## Adat2 – tRNA-specific adenosine deaminase 2, Mus musculus

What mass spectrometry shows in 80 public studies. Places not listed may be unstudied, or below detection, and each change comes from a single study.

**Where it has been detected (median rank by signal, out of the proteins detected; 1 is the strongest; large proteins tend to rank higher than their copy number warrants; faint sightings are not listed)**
• Hepa 1-6 cells; #1700 of 4500 (1 study)
• mammary tumor cells; #1500 of 2700 (1 study)
• ML-1 cells; #2700 of 7000 (1 study)
• CGR8 cells; #2700 of 6000 (1 study)
• NIH-3T3 cells; #2600 of 4800 (2 studies, 1000 to 4200)
• pancreatic cancer organoids; #2700 of 5100 (1 study)
• intestinal epithelial cells; #3300 of 7300 (1 study)
• embryonic stem cells; #2900 of 5300 (15 studies, middle half 2700 to 3300)
• round spermatids; #2900 of 5200 (1 study)
• B cells; #3500 of 7500 (1 study)
• small cell lung cancer cells; #3000 of 5700 (1 study)
• pluripotent stem cells; #3500 of 7000 (1 study)
• BV-2 cells; #3700 of 7100 (2 studies, 3500 to 3900)
• embryonic fibroblasts; #3800 of 6900 (6 studies, 3000 to 4900)
• LLC cells; #3400 of 5500 (1 study)
• IMG microglial cells; #4200 of 7700 (2 studies, 3700 to 4600)
• primary myoblasts; #3800 of 6000 (1 study)
• pancreatic cancer cells; #4200 of 7100 (1 study)
• cytotoxic T cells; #3900 of 6000 (1 study)
• γδT17 cells; #4000 of 6100 (1 study)
• gastruloids; #3800 of 5500 (1 study)
• N9 microglia; #4100 of 6300 (1 study)
• hematopoietic progenitor cells; #4300 of 6600 (1 study)
• CD4+ T cells; #4200 of 6100 (3 studies, 3700 to 4300)
• peritoneal macrophages; #4500 of 6800 (1 study)
• microglia; #4600 of 7000 (3 studies, 2600 to 6200)
• Th2 cells; #4600 of 7200 (1 study)
• hepatoma cells; #5100 of 8600 (1 study)
• lymph node T cells; #4600 of 7000 (1 study)
• spleen; #5100 of 8300 (3 studies, 4900 to 5900)
• neuroblastoma tumor; #5200 of 8200 (2 studies, 3400 to 6900)
• B16-F10 cells; #5000 of 7400 (1 study)
• cortical neurons; #5400 of 8600 (1 study)
• testis; #5800 of 9500 (2 studies, 5400 to 6200)
• blood progenitor cells; #5500 of 8300 (1 study)
• visceral adipose tissue; #6100 of 8700 (1 study)

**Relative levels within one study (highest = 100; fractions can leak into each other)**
• BV-2 cells 100, microglia 35
• fractions of neural stem cells: cytosol 100, whole 47, nucleus 8

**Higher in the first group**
• activated vs naive — primary B cells from mouse lymph nodes — 2.3× (n=3)
• LPS and IL-4 (24 h) vs naive — CD19+ B cells sorted from lymph nodes of adult C57BL/6 mice — 2× (n=3)
• anti-CD40 + IL-4 (40 h) vs naive — B cells purified from lymph nodes of adult C57BL/6 mice — 1.6× (n=3)
• anti-IgM + anti-CD40 + IL-4 (40 h) vs naive — B cells purified from lymph nodes of adult C57BL/6 mice — 1.7× (n=3)
• anti-IgM + IL-4 (40 h) vs naive — B cells purified from lymph nodes of adult C57BL/6 mice — 1.9× (n=3)
• CD3/CD28 activation for 48 h vs non-stimulated, empty vector — primary CD4+ T cells from mice transduced with an empty vector — 1.6× (n=4)
• CD3/CD28 stimulation for 48 h vs not stimulated, Foxk1 knockout — CD8+ T cells from wild-type mice — 2.2× (n=4)
• Usp30 knockout vs wild type, both restimulated with anti-CD3 for 4.5 h plus cycloheximide — in vitro activated cytotoxic T lymphocytes from mouse, maintained in IL-2 — 1.7× (n=4)
• day 3 vs day 0 of reprogramming, wild-type — mouse embryonic fibroblasts and early iPSC colonies during reprogramming with Yamanaka factors — 7.1× (n=3)
• day 3 vs day 0 of reprogramming, CYLD-deficient — mouse embryonic fibroblasts and early iPSC colonies during reprogramming with Yamanaka factors — 5.2× (n=3)
• CHIR99021 only (PD0325901 withdrawn) for 1 day vs 2iL — mouse E14Tg2a embryonic stem cells — 1.7× (n=3)
• 2i + LIF medium vs serum + LIF medium — 46C mouse embryonic stem cells — 1.7× (n=2)
• low arginine vs normal arginine medium, both with DMSO — mouse MBEC4 brain microvascular endothelial cells — 1.9× (n=3)
• low arginine vs normal arginine medium, both with GCN2iB — mouse MBEC4 brain microvascular endothelial cells — 1.6× (n=3)
• round spermatids vs late diplotene spermatocytes — sorted male germ cells from mouse testis — 2.4× (n=3)

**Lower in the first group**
• Compound 27 Elovl1 inhibitor (7 days) vs vehicle — membrane fraction of bone marrow cells from INR leukemic mice co-cultured with bone marrow endothelial cells — quantified only in 7 d vehicle (n=3)
• 24 h starvation vs untreated — cultured Kras-driven mouse cancer cells (PMXS vector control line) — 1.4× (n=3)
• CYLD-deficient vs wild-type, day 3 of reprogramming — mouse embryonic fibroblasts and early iPSC colonies during reprogramming with Yamanaka factors — 1.7× (n=3)
• CYLD-deficient vs wild-type, day 4 of reprogramming — mouse embryonic fibroblasts and early iPSC colonies during reprogramming with Yamanaka factors — 1.6× (n=3)
• 24 h of epiblast-like cell induction vs untreated — mouse embryonic stem cells (E14TG2a) differentiated towards epiblast-like cells — 1.9× (n=4)
• 48 h of epiblast-like cell induction vs untreated — mouse embryonic stem cells (E14TG2a) differentiated towards epiblast-like cells — 2.9× (n=4)
• 72 h of epiblast-like cell induction vs untreated — mouse embryonic stem cells (E14TG2a) differentiated towards epiblast-like cells — 2× (n=4)
• epiblast-like stem cells (72 h) vs 2iL ground state — mouse E14Tg2a embryonic stem cells — 2.8× (n=3)
• 2iL to serum/LIF for 1 day vs 2iL — mouse E14Tg2a embryonic stem cells — 1.7× (n=3)
• 2iL to serum/LIF for 3 days vs 2iL — mouse E14Tg2a embryonic stem cells — 2.7× (n=3)
• 2iL to serum/LIF for 7 days vs 2iL — mouse E14Tg2a embryonic stem cells — 1.9× (n=3)
• PD0325901 only (CHIR99021 withdrawn) for 3 days vs 2iL — mouse E14Tg2a embryonic stem cells — 1.7× (n=3)
• 4 weeks vs 1 week of age — kidney of C57BL/6J mice — 1.6× (n=10)
• hepatocyte Tsc1 knockout with RagA GTP vs wild type — livers of adult female mice after 24 h fasting — 1.3× (n=4)
• postnatal day 5 vs day 2 — oocytes isolated from mouse ovaries — quantified only in P2 (n=6)
• 24 h 2D culture of primary hepatocytes vs whole liver — primary hepatocytes isolated from liver of adult male C57BL/6NTac mice and 2D-cultured vs liver of adult male C57BL/6NTac mice — quantified only in Liver (n=8)
• early diplotene vs late pachytene spermatocytes — sorted male germ cells from mouse testis — 2.1× (n=3)

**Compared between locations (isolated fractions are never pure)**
• nucleus vs cytosol — mouse neural stem cells — 13× lower (n=4)

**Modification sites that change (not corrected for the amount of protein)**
• T10 phosphorylation (Q6P6J0): 4OHT induction of cRAF-ErT2 (2 h) vs non-induced, both with DMSO — Erk1-knockout, Erk2-null mouse embryonic stem cells expressing analogue-sensitive Erk2 Q103A and inducible cRAF-ErT2 — 3.2× higher (n=3)
• T10 phosphorylation (Q6P6J0): 1-NM-PP1 vs DMSO pretreatment, both with 4OHT induction — Erk1-knockout, Erk2-null mouse embryonic stem cells expressing analogue-sensitive Erk2 Q103A and inducible cRAF-ErT2 — 2.6× lower (n=3)
• T10 phosphorylation (Q6P6J0): 32 °C vs 37 °C, both in 350 mOsm/l medium — quiescent primary lung fibroblasts from mice, grown to confluence in culture — 1.5× lower (n=2)